Equus caballus Isoform of A0A9L0T132, D-aminoacyl-tRNA deacylase (DTD1)

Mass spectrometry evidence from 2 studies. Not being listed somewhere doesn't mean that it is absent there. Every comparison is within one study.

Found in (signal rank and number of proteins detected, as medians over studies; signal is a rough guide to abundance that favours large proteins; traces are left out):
* left ventricle [rank 1200 of 2700 (1 study)]
* left atrium [rank 1400 of 3100 (1 study)]
* right atrium [rank 1400 of 3000 (1 study)]
* superficial digital flexor tendon [rank 2400 of 4600 (1 study)]